ddt (D-dopachrome decarboxylase), Xenopus tropicalis

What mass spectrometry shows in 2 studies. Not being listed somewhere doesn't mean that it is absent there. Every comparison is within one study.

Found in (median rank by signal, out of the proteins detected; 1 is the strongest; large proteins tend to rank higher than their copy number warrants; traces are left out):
back skin; no. 250 of 2100 (1 study)
toe tip; no. 480 of 2300 (1 study)
embryo; no. 610 of 1900 (1 study)
toe tip with claw; no. 930 of 2100 (1 study)

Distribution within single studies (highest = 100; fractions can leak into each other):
back skin 100, toe tip 35, toe tip with claw 11

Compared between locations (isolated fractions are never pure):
clawless outer toe tips vs back skin [Xenopus tropicalis]: 2.9× lower (n=3)
clawed inner toe tips vs back skin [Xenopus tropicalis]: 8.4× lower (n=3)